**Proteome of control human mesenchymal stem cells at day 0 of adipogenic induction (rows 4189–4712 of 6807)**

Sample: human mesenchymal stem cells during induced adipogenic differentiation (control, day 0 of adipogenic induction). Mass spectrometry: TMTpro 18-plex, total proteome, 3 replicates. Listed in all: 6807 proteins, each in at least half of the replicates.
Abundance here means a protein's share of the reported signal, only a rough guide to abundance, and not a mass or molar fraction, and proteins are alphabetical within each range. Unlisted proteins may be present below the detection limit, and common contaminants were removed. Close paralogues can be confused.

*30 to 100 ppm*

| gene name | protein id |
| --- | --- |
| AAMP | Q13685 |
| ABCB5 | Q2M3G0 |
| ABCB7 | O75027 |
| ABCC9 | O60706 |
| ABHD14B | Q96IU4 |
| ACVR1 | Q04771 |
| ACVR1B | P36896 |
| ACVRL1 | P37023 |
| ADAM19 | Q9H013 |
| ADCY7 | P51828 |
| AGO2 | Q9UKV8 |
| AHCYL1 | O43865 |
| AKR1C3 | P42330 |
| AKT1 | P31749 |
| AKT2 | P31751 |
| ALDH3B1 | P43353 |
| ALPK2 | Q86TB3 |
| ANKRD13A | Q8IZ07 |
| ANO6 | Q4KMQ2 |
| AP1AR | Q63HQ0 |
| ARHGAP12 | Q8IWW6 |
| ARHGEF18 | Q6ZSZ5 |
| ARHGEF7 | Q14155 |
| ARID2 | Q68CP9 |
| ARL6IP1 | Q15041 |
| ARLN | Q8WVX3 |
| ARV1 | Q9H2C2 |
| ATF2 | P15336 |
| ATG3 | Q9NT62 |
| ATP8B1 | O43520 |
| ATP9A | O75110 |
| ATPAF2 | Q8N5M1 |
| ATRAID | Q6UW56 |
| AUH | Q13825 |
| B4GALT3 | O60512 |
| BACC1 | Q8IXM2 |
| BAD | Q92934 |
| BBX | Q8WY36 |
| BCL2L1 | Q07817 |
| BCR | P11274 |
| BDH2 | Q9BUT1 |
| BDP1 | A6H8Y1 |
| BET1L | Q9NYM9 |
| BLTP2 | Q14667 |
| BLTP3B | A0JNW5 |
| BRCA2 | P51587 |
| BRD7 | Q9NPI1 |
| BRF1 | Q92994 |
| BRI3BP | Q8WY22 |
| BTAF1 | O14981 |
| C11orf68 | Q9H3H3 |
| C1orf198 | Q9H425 |
| C2CD5 | Q86YS7 |
| C4A | P0C0L4 |
| C8orf33 | Q9H7E9 |
| CALHM5 | Q8N5C1 |
| CAMLG | P49069 |
| CARM1 | Q86X55 |
| CASKIN2 | Q8WXE0 |
| CCBE1 | Q6UXH8 |
| CCDC12 | Q8WUD4 |
| CCDC25 | Q86WR0 |
| CD46 | P15529 |
| CDC23 | Q9UJX2 |
| CDC40 | O60508 |
| CEP192 | Q8TEP8 |
| CEP350 | Q5VT06 |
| CFAP97 | Q9P2B7 |
| CHCHD1 | Q96BP2 |
| CHLSN | Q9BRJ6 |
| CHSY1 | Q86X52 |
| CIAO2B | Q9Y3D0 |
| CISD1 | Q9NZ45 |
| CLIC2 | O15247 |
| CLNS1A | P54105 |
| CLSTN1 | O94985 |
| CLU | P10909 |
| CMSS1 | Q9BQ75 |
| CMTM6 | Q9NX76 |
| COA6 | Q5JTJ3 |
| COG5 | Q9UP83 |
| COQ8B | Q96D53 |
| CPQ | Q9Y646 |
| CPSF3 | Q9UKF6 |
| CRISPLD2 | Q9H0B8 |
| CSF1 | P09603 |
| CSNK1D | P48730 |
| CSNK1G1 | Q9HCP0 |
| CTU2 | Q2VPK5 |
| CWF19L2 | Q2TBE0 |
| CYB5A | P00167 |
| CYBC1 | Q9BQA9 |
| CYFIP2 | Q96F07 |
| CYP20A1 | Q6UW02 |
| CYP3A7 | P24462 |
| CYTH1 | Q15438 |
| CZIB | Q9NWV4 |
| D2HGDH | Q8N465 |
| DAAM1 | Q9Y4D1 |
| DBR1 | Q9UK59 |
| DCK | P27707 |
| DCTPP1 | Q9H773 |
| DENND3 | A2RUS2 |
| DERL2 | Q9GZP9 |
| DERPC | P0CG12 |
| DGKE | P52429 |
| DHRS13 | Q6UX07 |
| DHX58 | Q96C10 |
| DIABLO | Q9NR28 |
| DIP2B | Q9P265 |
| DLGAP4 | Q9Y2H0 |
| DMD | P11532 |
| DNAAF2 | Q9NVR5 |
| DNAJC16 | Q9Y2G8 |
| DNAJC2 | Q99543 |
| DPM3 | Q9P2X0 |
| DUS3L | Q96G46 |
| E2F4 | Q16254 |
| EBAG9 | O00559 |
| ECI1 | P42126 |
| ECSIT | Q9BQ95 |
| EEF2K | O00418 |
| EFNB1 | P98172 |
| EIF2B2 | P49770 |
| EIF4E | P06730 |
| EIF4E2 | O60573 |
| ELL | P55199 |
| EMC6 | Q9BV81 |
| EMC9 | Q9Y3B6 |
| ENOSF1 | Q7L5Y1 |
| ENTR1 | Q96C92 |
| EPB41 | P11171 |
| EPHA2 | P29317 |
| EPHB1 | P54762 |
| EPN2 | O95208 |
| ERI1 | Q8IV48 |
| EVA1A | Q9H8M9 |
| EXOSC2 | Q13868 |
| EXOSC8 | Q96B26 |
| EXT1 | Q16394 |
| FAM162A | Q96A26 |
| FAM234A | Q9H0X4 |
| FAM8A1 | Q9UBU6 |
| FBLIM1 | Q8WUP2 |
| FBXL18 | Q96ME1 |
| FBXO22 | Q8NEZ5 |
| FBXO30 | Q8TB52 |
| FBXO38 | Q6PIJ6 |
| FCF1 | Q9Y324 |
| FGFR1OP2 | Q9NVK5 |
| FNIP1 | Q8TF40 |
| FSAF1 | Q8NDD1 |
| GABARAPL2 | P60520 |
| GALNS | P34059 |
| GALNT10 | Q86SR1 |
| GBP2 | P32456 |
| GDAP1 | Q8TB36 |
| GDI1 | P31150 |
| GHDC | Q8N2G8 |
| GHITM | Q9H3K2 |
| GLMN | Q92990 |
| GMPR | P36959 |
| GNAQ | P50148 |
| GOLGA7 | Q7Z5G4 |
| GOLT1B | Q9Y3E0 |
| GOSR2 | O14653 |
| GPAT4 | Q86UL3 |
| GPHN | Q9NQX3 |
| GPX4 | P36969 |
| GRWD1 | Q9BQ67 |
| GSDME | O60443 |
| GTF3C3 | Q9Y5Q9 |
| GTPBP6 | O43824 |
| GUK1 | Q16774 |
| GULP1 | Q9UBP9 |
| H1-1 | Q02539 |
| H2BC12 | O60814 |
| HACD3 | Q9P035 |
| HDAC7 | Q8WUI4 |
| HELLS | Q9NRZ9 |
| HGH1 | Q9BTY7 |
| HINT1 | P49773 |
| HIVEP3 | Q5T1R4 |
| HLA-E | P13747 |
| HPS5 | Q9UPZ3 |
| HPS6 | Q86YV9 |
| HSCB | Q8IWL3 |
| HSD11B1 | P28845 |
| HSPA2 | P54652 |
| HSPB8 | Q9UJY1 |
| HYPK | Q9NX55 |
| IDI1 | Q13907 |
| IGFBP3 | P17936 |
| ING1 | Q9UK53 |
| INTS3 | Q68E01 |
| INTS7 | Q9NVH2 |
| INTS9 | Q9NV88 |
| IRAK3 | Q9Y616 |
| IRS1 | P35568 |
| ISG20 | Q96AZ6 |
| ISOC1 | Q96CN7 |
| ITGA10 | O75578 |
| ITGA6 | P23229 |
| ITPKA | P23677 |
| JAM3 | Q9BX67 |
| JARID2 | Q92833 |
| JMJD1C | Q15652 |
| KAT7 | O95251 |
| KDM1A | O60341 |
| KDM5A | P29375 |
| KIAA0753 | Q2KHM9 |
| KIF13B | Q9NQT8 |
| KIF18B | Q86Y91 |
| KIF21B | O75037 |
| KIN | O60870 |
| KTI12 | Q96EK9 |
| LAGE3 | Q14657 |
| LANCL2 | Q9NS86 |
| LARP6 | Q9BRS8 |
| LHFPL2 | Q6ZUX7 |
| LIN7C | Q9NUP9 |
| LPIN1 | Q14693 |
| LRBA | P50851 |
| LRWD1 | Q9UFC0 |
| LSM14B | Q9BX40 |
| LSM3 | P62310 |
| LTN1 | O94822 |
| LUC7L | Q9NQ29 |
| LZTR1 | Q8N653 |
| MAN1A2 | O60476 |
| MAP3K7 | O43318 |
| MAPKBP1 | O60336 |
| MARCHF5 | Q9NX47 |
| MBP | P02686 |
| MCC | P23508 |
| MED13 | Q9UHV7 |
| MED14 | O60244 |
| MED16 | Q9Y2X0 |
| MED23 | Q9ULK4 |
| MED24 | O75448 |
| MED27 | Q6P2C8 |
| MED4 | Q9NPJ6 |
| MED6 | O75586 |
| MED8 | Q96G25 |
| METTL14 | Q9HCE5 |
| MFAP5 | Q13361 |
| MGLL | Q99685 |
| MGST3 | O14880 |
| MILR1 | Q7Z6M3 |
| MLST8 | Q9BVC4 |
| MMAB | Q96EY8 |
| MON2 | Q7Z3U7 |
| MORF4L1 | Q9UBU8 |
| MPC1 | Q9Y5U8 |
| MPHOSPH6 | Q99547 |
| MPP1 | Q00013 |
| MRM1 | Q6IN84 |
| MRPL43 | Q8N983 |
| MRPL50 | Q8N5N7 |
| MRPS33 | Q9Y291 |
| MSH3 | P20585 |
| MT-ATP6 | P00846 |
| MT-ND1 | P03886 |
| MT1E | P04732 |
| MTMR4 | Q9NYA4 |
| MTNAP1 | Q9BSJ5 |
| MUL1 | Q969V5 |
| MYH4 | Q9Y623 |
| MYO19 | Q96H55 |
| MYO1D | O94832 |
| NAA25 | Q14CX7 |
| NAA35 | Q5VZE5 |
| NAGA | P17050 |
| NAGPA | Q9UK23 |
| NCOA2 | Q15596 |
| NDRG3 | Q9UGV2 |
| NDUFA1 | O15239 |
| NDUFAF1 | Q9Y375 |
| NDUFV3 | P56181 |
| NEDD4 | P46934 |
| NEGR1 | Q7Z3B1 |
| NEK7 | Q8TDX7 |
| NELFB | Q8WX92 |
| NEU1 | Q99519 |
| NHSL2 | Q5HYW2 |
| NMES1 | Q9C002 |
| NOTCH3 | Q9UM47 |
| NPAT | Q14207 |
| NPTX1 | Q15818 |
| NR3C1 | P04150 |
| NT5C | Q8TCD5 |
| NT5DC1 | Q5TFE4 |
| NUBP2 | Q9Y5Y2 |
| NUDT12 | Q9BQG2 |
| NUMBL | Q9Y6R0 |
| OAF | Q86UD1 |
| OBSL1 | O75147 |
| OPLAH | O14841 |
| OSBPL6 | Q9BZF3 |
| OTUD7B | Q6GQQ9 |
| OTULIN | Q96BN8 |
| PAIP2 | Q9BPZ3 |
| PAK4 | O96013 |
| PAM | P19021 |
| PARVB | Q9HBI1 |
| PAXX | Q9BUH6 |
| PBLD | P30039 |
| PCNX1 | Q96RV3 |
| PDCL3 | Q9H2J4 |
| PEF1 | Q9UBV8 |
| PEPD | P12955 |
| PER1 | O15534 |
| PET100 | P0DJ07 |
| PET117 | Q6UWS5 |
| PEX3 | P56589 |
| PGGT1B | P53609 |
| PGM2 | Q96G03 |
| PHLDA2 | Q53GA4 |
| PHLDB3 | Q6NSJ2 |
| PIBF1 | Q8WXW3 |
| PIN1 | Q13526 |
| PKD2 | Q13563 |
| PLCD3 | Q8N3E9 |
| PLPBP | O94903 |
| PLXNA3 | P51805 |
| PNISR | Q8TF01 |
| POLA1 | P09884 |
| POLD2 | P49005 |
| POLG | P54098 |
| POLR2D | O15514 |
| POLR2E | P19388 |
| POLR3C | Q9BUI4 |
| POM121 | Q96HA1 |
| POMK | Q9H5K3 |
| POMT2 | Q9UKY4 |
| POTEKP | Q9BYX7 |
| PPID | Q08752 |
| PPM1B | O75688 |
| PPP6R1 | Q9UPN7 |
| PRKCI | P41743 |
| PRPS1 | P60891 |
| PSMD10 | O75832 |
| PTN | P21246 |
| PTPRS | Q13332 |
| RABAC1 | Q9UI14 |
| RALGAPA2 | Q2PPJ7 |
| RBFA | Q8N0V3 |
| RBMX2 | Q9Y388 |
| RC3H1 | Q5TC82 |
| RFT1 | Q96AA3 |
| RGPD2 | P0DJD1 |
| RGPD5 | Q99666 |
| RGS20 | O76081 |
| RICTOR | Q6R327 |
| RIMOC1 | A6NDU8 |
| RING1 | Q06587 |
| RNASEH2A | O75792 |
| RNASET2 | O00584 |
| RNF14 | Q9UBS8 |
| RNF149 | Q8NC42 |
| RPL39 | P62891 |
| RPP25L | Q8N5L8 |
| RPS6KA3 | P51812 |
| RREB1 | Q92766 |
| RSRC2 | Q7L4I2 |
| RTF2 | Q9BY42 |
| RUNX2 | Q13950 |
| SAMD1 | Q6SPF0 |
| SAMD4B | Q5PRF9 |
| SARM1 | Q6SZW1 |
| SCAMP4 | Q969E2 |
| SCFD2 | Q8WU76 |
| SCLY | Q96I15 |
| SCO1 | O75880 |
| SCO2 | O43819 |
| SCYL2 | Q6P3W7 |
| SDC2 | P34741 |
| SDR39U1 | Q9NRG7 |
| SEMA4C | Q9C0C4 |
| SETD5 | Q9C0A6 |
| SFXN4 | Q6P4A7 |
| SGCB | Q16585 |
| SGPP1 | Q9BX95 |
| SGSH | P51688 |
| SH3BGRL | O75368 |
| SHFL | Q9NUL5 |
| SIRT3 | Q9NTG7 |
| SIRT5 | Q9NXA8 |
| SKIC8 | Q9GZS3 |
| SLC19A1 | P41440 |
| SLC27A3 | Q5K4L6 |
| SLC30A6 | Q6NXT4 |
| SLC43A3 | Q8NBI5 |
| SLC4A7 | Q9Y6M7 |
| SLC67A1 | Q96BI1 |
| SLX9 | Q9NSI2 |
| SMAD3 | P84022 |
| SNAPC4 | Q5SXM2 |
| SNX11 | Q9Y5W9 |
| SNX12 | Q9UMY4 |
| SNX33 | Q8WV41 |
| SNX5 | Q9Y5X3 |
| SP3 | Q02447 |
| SPG21 | Q9NZD8 |
| SPIN1 | Q9Y657 |
| SPRY2 | O43597 |
| SPRYD7 | Q5W111 |
| SQLE | Q14534 |
| SRC | P12931 |
| SS18L1 | O75177 |
| STAM | Q92783 |
| STBD1 | O95210 |
| STIM2 | Q9P246 |
| STK11IP | Q8N1F8 |
| SUMO1 | P63165 |
| SUZ12 | Q15022 |
| SYDE1 | Q6ZW31 |
| SYNC | Q9H7C4 |
| SYNRG | Q9UMZ2 |
| SYVN1 | Q86TM6 |
| TAF5 | Q15542 |
| TAF8 | Q7Z7C8 |
| TAMM41 | Q96BW9 |
| TATDN1 | Q6P1N9 |
| TBC1D10A | Q9BXI6 |
| TBC1D13 | Q9NVG8 |
| TBC1D20 | Q96BZ9 |
| TBC1D5 | Q92609 |
| TBC1D9B | Q66K14 |
| TBL1XR1 | Q9BZK7 |
| TBX3 | O15119 |
| TDRD3 | Q9H7E2 |
| TEAD3 | Q99594 |
| TEFM | Q96QE5 |
| TENM4 | Q6N022 |
| TGFB1 | P01137 |
| TGFB2 | P61812 |
| TGS1 | Q96RS0 |
| TIMM10B | Q9Y5J6 |
| TIMM13 | Q9Y5L4 |
| TIMM17A | Q99595 |
| TIMMDC1 | Q9NPL8 |
| TJAP1 | Q5JTD0 |
| TMEM129 | A0AVI4 |
| TMEM131L | A2VDJ0 |
| TMEM205 | Q6UW68 |
| TMEM230 | Q96A57 |
| TMEM237 | Q96Q45 |
| TMEM30A | Q9NV96 |
| TMEM63A | O94886 |
| TNFAIP2 | Q03169 |
| TNFAIP6 | P98066 |
| TNFAIP8 | O95379 |
| TNFRSF10B | O14763 |
| TNFRSF1A | P19438 |
| TOM1L2 | Q6ZVM7 |
| TOR1B | O14657 |
| TPP1 | O14773 |
| TRAF3 | Q13114 |
| TRANK1 | O15050 |
| TRAPPC12 | Q8WVT3 |
| TRAPPC13 | A5PLN9 |
| TRIM11 | Q96F44 |
| TRMT11 | Q7Z4G4 |
| TRMT2A | Q8IZ69 |
| TRMT61A | Q96FX7 |
| TRMU | O75648 |
| TRPM7 | Q96QT4 |
| TRPS1 | Q9UHF7 |
| TSC22D4 | Q9Y3Q8 |
| TSPAN3 | O60637 |
| TSPYL2 | Q9H2G4 |
| TSSC4 | Q9Y5U2 |
| TTC7A | Q9ULT0 |
| TXLNG | Q9NUQ3 |
| UBE2D3 | P61077 |
| UBE2G2 | P60604 |
| UBE2J1 | Q9Y385 |
| UBFD1 | O14562 |
| UBTD1 | Q9HAC8 |
| UEVLD | Q8IX04 |
| UFSP2 | Q9NUQ7 |
| UIMC1 | Q96RL1 |
| UNC13B | O14795 |
| USP13 | Q92995 |
| USP25 | Q9UHP3 |
| USP42 | Q9H9J4 |
| USP48 | Q86UV5 |
| USP6NL | Q92738 |
| VAMP4 | O75379 |
| VKORC1 | Q9BQB6 |
| VKORC1L1 | Q8N0U8 |
| VMA22 | Q96NT0 |
| VPS13B | Q7Z7G8 |
| VPS36 | Q86VN1 |
| VPS8 | Q8N3P4 |
| WDR44 | Q5JSH3 |
| WDR91 | A4D1P6 |
| XPOT | O43592 |
| XYLT2 | Q9H1B5 |
| YEATS4 | O95619 |
| YIPF3 | Q9GZM5 |
| YIPF4 | Q9BSR8 |
| YKT6 | O15498 |
| YTHDF1 | Q9BYJ9 |
| ZBED1 | O96006 |
| ZC3H3 | Q8IXZ2 |
| ZCCHC3 | Q9NUD5 |
| ZDHHC8 | Q9ULC8 |
| ZFHX3 | Q15911 |
| ZFX | P17010 |
| ZMIZ1 | Q9ULJ6 |
| ZNF106 | Q9H2Y7 |
| ZNF207 | O43670 |
| ZNF346 | Q9UL40 |
| ZNF516 | Q92618 |
| ZNF592 | Q92610 |
| ZNF654 | Q8IZM8 |
| ZNF827 | Q17R98 |
| ZNHIT3 | Q15649 |
| ZNHIT6 | Q9NWK9 |
| ZSWIM8 | A7E2V4 |
| ZZEF1 | O43149 |
| ZZZ3 | Q8IYH5 |